rpe, Ribulose-phosphate 3-epimerase, Bacillus subtilis

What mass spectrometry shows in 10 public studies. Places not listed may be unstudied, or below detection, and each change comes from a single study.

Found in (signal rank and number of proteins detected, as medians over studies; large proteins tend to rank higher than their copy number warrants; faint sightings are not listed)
- cultured cells [rank 660 of 1700 (6 studies, 610 to 870)]
- spores and germinating cells [rank 670 of 1500 (1 study)]
- pellicle biofilm [rank 970 of 2500 (1 study)]
- spores [rank 930 of 1500 (2 studies, 900 to 960)]

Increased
- 60 min at 54 °C vs before heat shock, wild type, in Bacillus subtilis cultures grown in LB medium at 37 °C: 2.5× (n=3)
- 60 min at 54 °C vs before heat shock, ymcA deletion, in Bacillus subtilis cultures grown in LB medium at 37 °C: 2.3× (n=3)